**Dmel\CG11309 GH24315p in Drosophila melanogaster**

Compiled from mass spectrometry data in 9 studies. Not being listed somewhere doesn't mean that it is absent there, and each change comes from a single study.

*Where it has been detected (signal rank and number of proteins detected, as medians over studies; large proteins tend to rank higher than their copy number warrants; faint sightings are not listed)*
- midgut  no. 1100 of 2400 (1 study)
- head  no. 1800 of 5300 (3 studies, 1600 to 2200)
- larva  no. 1800 of 5100 (2 studies, 1200 to 2500)
- prepupa  no. 2500 of 6900 (1 study)
- flight muscle  no. 1400 of 2200 (1 study)
- testis  no. 2400 of 5700 (1 study)
- S2R+ cells  no. 2600 of 4200 (1 study)

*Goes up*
- heterozygous atg2 mutation vs mtDNA mutator alone, in whole third instar Drosophila melanogaster larvae: 1.6x (n=4)
- heterozygous dilp1 mutation vs mtDNA mutator alone, in whole third instar Drosophila melanogaster larvae: 1.6x (n=4)